Chlorocebus sabaeus USP5 (Ubiquitin carboxyl-terminal hydrolase) [A0A0D9RCW2]

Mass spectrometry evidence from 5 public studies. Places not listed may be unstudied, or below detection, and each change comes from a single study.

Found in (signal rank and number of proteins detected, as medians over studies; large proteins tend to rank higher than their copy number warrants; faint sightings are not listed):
- COS-7 cells — rank 280 of 7900 (1 study)
- Vero E6 cells (Chlorocebus sabaeus with Severe acute respiratory syndrome coronavirus 2) — rank 560 of 4300 (4 studies, 400 to 940)
- Vero E6 cells — rank 660 of 5100 (2 studies, 270 to 1100)